**Transmembrane protein 41A (TMEM41A), Homo sapiens**

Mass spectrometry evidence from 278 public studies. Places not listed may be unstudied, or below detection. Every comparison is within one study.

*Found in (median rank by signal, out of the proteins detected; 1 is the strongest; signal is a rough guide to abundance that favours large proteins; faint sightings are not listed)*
jejunal enterocytes	rank 860 of 6200 (1 study)
2-cell embryo	rank 950 of 6100 (1 study)
jejunal mucosa	rank 1300 of 6400 (1 study)
germinal vesicle oocytes	rank 1300 of 6000 (1 study)
induced hepatocytes	rank 1500 of 5900 (1 study)
intestinal organoid monolayers (Homo sapiens with microbial community)	rank 1600 of 6300 (1 study)
jejunal enteroids	rank 1700 of 6700 (1 study)
NUGC-4 cells	rank 1100 of 2300 (1 study)
cardiac microtissue	rank 1300 of 3300 (1 study)
HCC1937 cells	rank 1700 of 4100 (1 study)
OV231 cells	rank 2300 of 7200 (1 study)
Calu-3 cells	rank 2300 of 7400 (2 studies, 1700 to 3000)
Calu-3 cells (Homo sapiens with Severe acute respiratory syndrome coronavirus 2)	rank 2400 of 7400 (3 studies, 1800 to 3300)
A431 cells	rank 2500 of 7900 (3 studies, 2500 to 4500)
LPS141 cells	rank 2700 of 8200 (1 study)
SW1463 cells	rank 2800 of 8600 (1 study)
H441 cells	rank 2700 of 7600 (3 studies, 2000 to 3900)
HepG2 cells	rank 2800 of 7700 (13 studies, middle half 2000 to 3300)
SK-MEL-2 cells	rank 2900 of 8000 (1 study)
DU145 cells	rank 2600 of 6200 (2 studies, 2400 to 2700)
pancreatic duct-like organoids	rank 2200 of 4200 (1 study)
PEO1 cells	rank 2700 of 6300 (1 study)
iPSC-derived cardiomyocytes	rank 3200 of 8800 (2 studies, 2700 to 3700)
DLD-1 cells	rank 3300 of 9300 (2 studies, 2800 to 3800)
Ramos cells	rank 2800 of 6700 (2 studies, 2300 to 3400)
PC-3 cells	rank 3000 of 7200 (6 studies, 2200 to 4500)
iPSC-derived dopaminergic neurons	rank 3300 of 8800 (1 study)
granulosa cells	rank 2400 of 4600 (3 studies, 1700 to 3000)
skin organoid epidermis	rank 3000 of 7100 (1 study)
Flp-In T-REx 293 cells	rank 3300 of 8300 (1 study)
SK-MEL-147 cells	rank 3200 of 8000 (1 study)
AC16 cells	rank 2900 of 6500 (2 studies, 2400 to 3400)
microglia	rank 3100 of 7200 (1 study)
MIA PaCa-2 cells	rank 3000 of 6400 (4 studies, 2900 to 3500)
BLM cells	rank 3300 of 7700 (1 study)
placenta barrier model	rank 3100 of 7000 (1 study)
OVCAR-3 cells	rank 3500 of 8700 (2 studies, 2500 to 4400)
monocyte-derived mature dendritic cells (Homo sapiens with Human alphaherpesvirus 1)	rank 2300 of 3900 (1 study)
AGS cells	rank 3000 of 6500 (2 studies)
U-87 MG cells	rank 3300 of 7900 (2 studies, 2100 to 4600)
OE33 cells	rank 2800 of 5500 (1 study)
BE(2)-C cells	rank 3300 of 7400 (1 study)
HT-1080 cells	rank 3400 of 8200 (3 studies, 2900 to 5100)
HMy2.C1R cells	rank 3300 of 7700 (1 study)
MM.1S cells	rank 3000 of 6100 (2 studies, 2200 to 3800)
MDA-MB-415 cells	rank 2400 of 4000 (1 study)
ovarian tumor	rank 3600 of 8900 (1 study)
CD8+ CAR-T cells	rank 3100 of 6400 (1 study)
adrenal gland	rank 3200 of 6900 (2 studies)
prostate cancer cells	rank 3500 of 8400 (2 studies, 2700 to 4400)
A673 cells	rank 3100 of 6300 (1 study)
mature monocyte-derived dendritic cells (Homo sapiens with human herpesvirus 2)	rank 2400 of 3800 (1 study)
organotypic epidermis	rank 3200 of 6700 (1 study)
143B cells	rank 2600 of 4500 (1 study)
MEG-01 cells	rank 3400 of 7400 (1 study)
HEK293T cells (Homo sapiens with Severe acute respiratory syndrome coronavirus 2)	rank 2900 of 5200 (1 study)
bronchial epithelial cells (Homo sapiens with Severe acute respiratory syndrome-related coronavirus)	rank 2900 of 5400 (1 study)
NCI-H1975 cells	rank 3500 of 7900 (1 study)
NCI-H292 cells	rank 3100 of 6000 (1 study)
HEK293 cells	rank 3400 of 7200 (17 studies, middle half 3100 to 3900)
pluripotent stem cell-derived neurons	rank 2600 of 4100 (1 study)
K562 cells	rank 3400 of 7100 (11 studies, middle half 2800 to 3600)
cholangiocytes	rank 3500 of 7500 (1 study)
monocyte-derived mature dendritic cells	rank 2500 of 3800 (1 study)
KM12 cells	rank 3300 of 6700 (1 study)
iPSC-derived macrophages	rank 3900 of 9100 (1 study)
A549 cells	rank 3300 of 6500 (9 studies, middle half 2600 to 3900)
SET-2 cells	rank 3200 of 5900 (1 study)
head and neck squamous cell carcinoma tumor	rank 4000 of 9200 (1 study)
bronchial epithelial cells (Homo sapiens with Severe acute respiratory syndrome coronavirus 2)	rank 3000 of 5400 (1 study)
U937 cells	rank 2900 of 4900 (1 study)
cultured cancer cells	rank 3800 of 8300 (1 study)
iPSC-derived neurons	rank 3800 of 8100 (3 studies, 1700 to 5300)
patient-derived tumoroids	rank 3400 of 6600 (1 study)
Caco-2 cells	rank 3000 of 4900 (4 studies, 1600 to 4200)
Huh7 cells (Homo sapiens with Severe acute respiratory syndrome coronavirus 2)	rank 3700 of 7600 (1 study)
HAP1 cells	rank 3700 of 7200 (5 studies, 3000 to 5800)
THP-1 cells	rank 3400 of 6100 (2 studies, 2800 to 4000)
intestinal epithelial cell monolayers	rank 3200 of 5500 (1 study)
liver spheroids	rank 3400 of 5900 (1 study)
Huh7 cells	rank 3800 of 7500 (6 studies, 1900 to 4400)
A549 cells (Homo sapiens with Influenza A virus)	rank 4100 of 8600 (3 studies, 3700 to 5500)
OV81.2 cells	rank 3700 of 7200 (1 study)
hepatocytes	rank 2900 of 4500 (1 study)
colorectal cancer organoids	rank 3600 of 6300 (2 studies, 2800 to 4300)
MCF7 cells	rank 3800 of 7200 (9 studies, middle half 3000 to 4800)
monocyte-derived macrophages	rank 3200 of 5100 (2 studies, 2600 to 3800)
HEK293T cells	rank 3800 of 7100 (11 studies, middle half 2500 to 4400)
primary hepatocytes	rank 3300 of 5400 (2 studies, 3100 to 3500)
enteroids	rank 3600 of 6300 (1 study)
bronchial epithelial cells	rank 3300 of 5500 (1 study)
Caco-2 cells (Homo sapiens with Severe acute respiratory syndrome coronavirus 2)	rank 3500 of 5900 (2 studies, 3000 to 4000)
SW480 cells	rank 4000 of 7900 (5 studies, 2900 to 5300)
Panc-1 cells	rank 4200 of 8400 (3 studies, 3200 to 4300)
HT-29 cells	rank 4200 of 8300 (4 studies, 910 to 4800)
astrocytes (Homo sapiens with Severe acute respiratory syndrome coronavirus 2)	rank 3400 of 5600 (1 study)
liver	rank 3400 of 5600 (3 studies, 3200 to 3500)
T47D cells	rank 3500 of 5900 (3 studies, 3100 to 3900)
AMO-1 cells	rank 3300 of 5300 (1 study)
NCI-H2030 cells	rank 4100 of 7900 (1 study)
MelJuSo cells	rank 3800 of 6700 (1 study)
SW620 cells	rank 3900 of 7200 (2 studies, 2800 to 5100)
A549-ACE2 cells (Homo sapiens with Severe acute respiratory syndrome coronavirus 2)	rank 3500 of 5700 (1 study)
GP2d cells	rank 3800 of 6700 (1 study)
GAMG cells	rank 4000 of 7400 (1 study)
293T cells (Homo sapiens with Severe acute respiratory syndrome coronavirus 2)	rank 4100 of 7600 (1 study)
A549-ACE2 cells (Homo sapiens with Severe acute respiratory syndrome-related coronavirus)	rank 3500 of 5700 (1 study)
293T cells	rank 4100 of 7600 (1 study)
CD4+ T cells	rank 4200 of 7700 (2 studies, 3500 to 4800)
HEL92.1.7 cells	rank 3600 of 5800 (1 study)
A549-ACE2 cells	rank 3600 of 5700 (1 study)
SK-N-BE(2) cells	rank 4200 of 7600 (1 study)
astrocytes	rank 3600 of 5600 (1 study)
A549 cells (Homo sapiens with Human adenovirus C serotype 5)	rank 3600 of 5600 (1 study)
LS1034 cells	rank 4300 of 7900 (1 study)
T-REx-293 cells	rank 4600 of 8900 (1 study)
astrocytes (Homo sapiens with Human immunodeficiency virus 1 with Severe acute respiratory syndrome coronavirus 2)	rank 3600 of 5600 (1 study)
N/TERT-1 keratinocytes	rank 4000 of 6900 (1 study)
pluripotent stem cells	rank 3700 of 5600 (1 study)
PSN1 cells	rank 4600 of 8900 (1 study)
MDA-MB-231 cells	rank 4200 of 7300 (8 studies, middle half 3900 to 4600)
PLB-985 cells	rank 3800 of 5900 (1 study)
RD cells	rank 4400 of 7700 (2 studies, 3300 to 5400)
DAOY cells	rank 3800 of 5900 (2 studies, 3300 to 4400)
HCT116 cells	rank 4400 of 7800 (7 studies, 3200 to 7100)
Huh7 cells (Homo sapiens with MERS coronavirus)	rank 4100 of 6900 (1 study)
U2OS cells	rank 4700 of 8700 (3 studies, 3300 to 4900)
A549 cells (Homo sapiens with Influenza B virus)	rank 3700 of 5300 (1 study)
RKO cells	rank 4300 of 7100 (2 studies, 4200 to 4400)
HL-60 cells	rank 3800 of 5500 (2 studies, 3600 to 3900)
endothelial colony forming cells	rank 4600 of 8300 (1 study)
MM6 cells	rank 3900 of 5900 (1 study)
embryoid bodies	rank 4300 of 7200 (1 study)
KCNR cells	rank 4800 of 8700 (1 study)
LNCaP cells	rank 4100 of 6600 (3 studies, 2600 to 5300)
A375 cells	rank 4600 of 8000 (3 studies, 3700 to 4800)
Jurkat cells	rank 4600 of 8000 (4 studies, 3700 to 5800)
Mono-Mac-6 cells	rank 4000 of 6000 (1 study)
metastatic pancreatic ductal adenocarcinoma tumor	rank 4300 of 7000 (1 study)
UT-7 cells	rank 3900 of 5900 (1 study)
Kasumi-1 cells	rank 4000 of 5900 (1 study)
MAST109 cells	rank 4900 of 8700 (1 study)
foreskin fibroblasts	rank 4400 of 7200 (1 study)
peripheral blood mononuclear cells	rank 4300 of 6600 (1 study)
glioblastoma	rank 4800 of 8300 (2 studies, 3800 to 5800)
mobilized peripheral blood CD34+ cells	rank 4800 of 8300 (1 study)
HaCaT cells	rank 4900 of 8400 (3 studies, 1500 to 5500)
BT-549 cells	rank 4500 of 7000 (1 study)
Mast97 cells	rank 5000 of 8700 (1 study)
HUVEC	rank 4800 of 7900 (2 studies, 4300 to 5300)
KG-1a cells	rank 4200 of 6000 (1 study)
KYSE-270 cells	rank 4900 of 8300 (1 study)
22Rv1 cells	rank 4500 of 7000 (2 studies, 3900 to 5100)
H460 cells	rank 4400 of 6500 (1 study)
liver sinusoidal endothelial cells	rank 4500 of 6800 (1 study)
pancreas	rank 4400 of 6400 (2 studies)
trophectoderm-like cells	rank 5100 of 8600 (1 study)
colon organoids	rank 4800 of 7500 (1 study)
Huh7 cells (Homo sapiens with SARS coronavirus)	rank 4500 of 6500 (1 study)
articular chondrocytes	rank 4800 of 7200 (1 study)
HMC3 cells	rank 5000 of 8100 (2 studies, 4600 to 5500)
leukemic stem/progenitor cells	rank 5000 of 7800 (1 study)
skin tumor	rank 4500 of 6500 (1 study)
MCF10A cells	rank 4800 of 7200 (3 studies, 3000 to 4800)
giant cell tumor of bone cells	rank 4700 of 7000 (1 study)
HEK293 Flp-In cells	rank 5300 of 8400 (1 study)
osteosarcoma cells	rank 4900 of 7100 (1 study)
lung	rank 5800 of 9800 (2 studies, 5000 to 6600)
SU.86.86 cells	rank 5200 of 7900 (1 study)
SH-SY5Y cells	rank 5500 of 8700 (1 study)
hTERT RPE-1 cells	rank 5000 of 7100 (1 study)
BT-20 cells	rank 5300 of 8100 (1 study)
kidney tubular epithelial cells	rank 5800 of 9200 (1 study)
MEL202 R625G-DEG cells	rank 5400 of 7900 (1 study)
Merkel cell carcinoma xenograft tumor (Homo sapiens with Mus musculus)	rank 6500 of 11000 (1 study)
LS180 cells	rank 6700 of 11000 (1 study)
SNU-C5 cells (Homo sapiens with Escherichia coli)	rank 6100 of 9100 (1 study)
D283 Med cells	rank 6400 of 9600 (1 study)
SK-MEL-28 cells	rank 7200 of 11000 (1 study)
1321N1 cells	rank 7400 of 11000 (1 study)

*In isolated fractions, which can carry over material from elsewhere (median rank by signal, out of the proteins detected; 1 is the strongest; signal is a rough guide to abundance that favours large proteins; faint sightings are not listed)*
HEK293T cells, REEP5-positive ER membrane vesicles	rank 560 of 3700 (1 study)
lung adenocarcinoma cell lines, membranes	rank 590 of 2200 (1 study)
NB-EBC1 cells, plasma membrane	rank 1100 of 5000 (1 study)
SK-N-BE(2)-C cells, plasma membrane	rank 1100 of 4900 (1 study)
NLF cells, plasma membrane	rank 1100 of 4300 (1 study)
Kelly cells, plasma membrane	rank 950 of 3400 (1 study)

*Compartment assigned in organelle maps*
endoplasmic reticulum	Flp-In 293 cells, MRC-5 cells, fibroblasts, U2OS cells, HEK293 cells, SGBS adipocytes, THP-1 cells, iNeurons

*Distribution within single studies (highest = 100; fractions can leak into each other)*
upper aerodigestive tract cancer cell lines 100, thyroid cancer cells 83, esophagus cancer cell lines 75, pancreas cancer cell lines 68, down to haematopoietic and lymphoid cancer cell lines 42
HCC1937 cells 100, HCC1954 cells 81, HCC70 cells 67, HCC1569 cells 60, down to BT-549 cells 51
CAL-33 cells 100, SK-N-AS cells 52, HEK293T cells 42, Jurkat cells 37
PLC/PRF/5 cells 100, HuH-6 cells 86, HepG2 cells 55, HuH-1 cells 42, down to SNU-387 cells 6
K562 cells 100, A431 cells 82, MCF7 cells 72, LPS141 cells 72, down to NCI-H2030 cells 32
PLC/PRF/5 cells 100, Huh-6 cells 86, HepG2 cells 55, HuH-1 cells 42, down to SNU-387 cells 6
K562 cells 100, NOMO-1 cells 78, MOLM-16 cells 45
fractions of HEK293T cells: REEP5-positive ER membrane vesicles 100, microsomes 7, whole 2

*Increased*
adrenocortical tumour vs normal adrenal tissue — adrenal gland tissue from children — 2.4-fold (n=32)
Torin plus ATR inhibitor vs Torin alone — cultured human cells (FamC set) — 1.3-fold (n=4)
20 µM berberine vs DMSO control — human DLD-1 colon cancer cells — 2-fold (n=3, technical repeats)
40 µM berberine vs DMSO control — human DLD-1 colon cancer cells — 2.9-fold (n=3, technical repeats)
hypoxia (1% O2, 1 week) vs normoxia (21% O2) — human HEK293 wild-type cells — 2-fold (n=3)
RSL3 vs vehicle (DMSO) — human HT-1080 fibrosarcoma cells — 1.4-fold (n=3)
induced hepatocytes vs iPSCs, both control — induced hepatocytes differentiated from human iPSCs in culture vs human induced pluripotent stem cells — 3.1-fold (n=5)
day 4 of differentiation vs day 0 iPSCs — human Ff-I01 iPSCs differentiated into hepatocyte-like cells in 2D culture — 2.5-fold (n=2)
day 7 of differentiation vs day 0 iPSCs — human Ff-I01 iPSCs differentiated into hepatocyte-like cells in 2D culture — 2.6-fold (n=3)
day 9 of differentiation vs day 0 iPSCs — human Ff-I01 iPSCs differentiated into hepatocyte-like cells in 2D culture — 3.2-fold (n=3)
day 11 of differentiation vs day 0 iPSCs — human Ff-I01 iPSCs differentiated into hepatocyte-like cells in 2D culture — 5.6-fold (n=3); this study has 3 more such comparisons
ATP6V1E1 knockdown vs non-targeting control — lysosomes isolated by Lyso-IP from human K562 CRISPRi cells (total lysosomal extract) — 1.3-fold (n=3)
tamoxifen-resistant (TAMR) vs parental, both serum-starved and unstimulated — human MCF7 breast cancer cells — 2.5-fold (n=3)
tamoxifen-resistant (TAMR) cells with 4-hydroxytamoxifen vs parental cells in normal medium — human MCF7 breast cancer cells — 2.1-fold (n=3)
IFN-γ (24 h) vs no IFN-γ, both with negative control siRNA — human NCI-H1944 lung adenocarcinoma cells — 1.4-fold (n=3)
IFN-γ (48 h) vs no IFN-γ, both with negative control siRNA — human NCI-H1944 lung adenocarcinoma cells — 1.3-fold (n=3)
day 59 duct-like organoids vs day 13 pancreatic progenitors — pancreatic cells differentiated in vitro from human embryonic stem cell line HUES8 — 1.3-fold (n=3)
10 µM TBBPA vs DMSO (4 days) — in vitro differentiated human SGBS adipocytes — 1.5-fold (n=4)
10 µM TBBPA vs DMSO (8 days) — in vitro differentiated human SGBS adipocytes — 2.2-fold (n=4)
10 µM TCBPA vs DMSO (8 days) — in vitro differentiated human SGBS adipocytes — 1.9-fold (n=4)
DON plus prostratin vs untreated — human U1 promonocytic cells latently infected with HIV-1 — 1.4-fold (n=3)
DON vs untreated — human U937 promonocytic cells — 1.5-fold (n=3)
DON plus prostratin vs untreated — human U937 promonocytic cells — 1.4-fold (n=3)
TBXT-inhibiting DARPin D4 vs control DARPin E3_5, both with non-targeting sgRNA — human UM-Chor1 chordoma cells expressing Cas9 — 1.6-fold (n=3)
TBXT-inhibiting DARPin D4 vs control DARPin E3_5, both with IGFBP3 knockout — human UM-Chor1 chordoma cells expressing Cas9 — 2-fold (n=3)

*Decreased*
Torin vs DMSO — cultured human cells (FamC set) — 1.6-fold (n=4)
HNF4A DNA-binding domain deletion vs wild type, at day 9 — hepatic progenitor cells (day 9 of differentiation) derived from human embryonic stem cells — 3.7-fold (n=4)
chronic BRAF-inhibitor resistant vs parental, both DMSO-treated — human K029A melanoma cells — 1.5-fold (n=3)
LNCaP prostate cancer cells vs benign RWPE-1 cells, both in MEM — human LNCaP prostate cancer cells vs human RWPE-1 benign prostate epithelial cells — 1.7-fold (n=3)
JWJ-01-306 (5 days) vs DMSO — human pancreatic ductal adenocarcinoma cells — 1.9-fold (n=3)
MZ1-resistant vs parental — human SUM159 breast cancer cells — quantified only in parental (n=4)
reconditioning with whole blood vs decellularized — tissue-engineered human veins — 1.4-fold (n=15)

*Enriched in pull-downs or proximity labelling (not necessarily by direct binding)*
TXNDC15-GFP pull-down vs control IP — GFP pull-downs from human cultured epithelial cells — quantified only in TXNDC15-GFP IP (n=2)
ER-tag anti-HA IP vs control-tag IP — human HEK293T cells expressing EMC3-mScarlet epitope-tag constructs — quantified only in ER IP (n=3)
mEGFP-SEC22B pull-down vs mEGFP alone pull-down — GFP-Trap pull-downs from lentivirally transduced human HUVECs — quantified only in SEC22B-GFP (n=3)
673A-Ald probe pull-down vs DMSO no-probe control — streptavidin pull-downs from human cells with doxycycline-induced NRAS Q61R expression after 14 days of senescence induction — quantified only in 673A-Ald probe (n=4)
673A-MA probe pull-down vs DMSO no-probe control — streptavidin pull-downs from human cells with doxycycline-induced NRAS Q61R expression after 14 days of senescence induction — quantified only in 673A-MA probe (n=4)

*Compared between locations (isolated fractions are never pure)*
membrane/organelle fraction vs cytosol, resting cells — Homo sapiens CD4+ T cells — 3.2-fold higher (n=3)
microsomes vs cell lysate — human HEK293T cells expressing cleavable epitope-tagged REEP5 — 2.9-fold higher (n=3)
HepG2 cells vs PH5CH hepatocytes — Homo sapiens — 4.4-fold higher (n=3)
ductal organoids vs exocrine tissue — Homo sapiens — quantified only in Ductal organoids (n=2)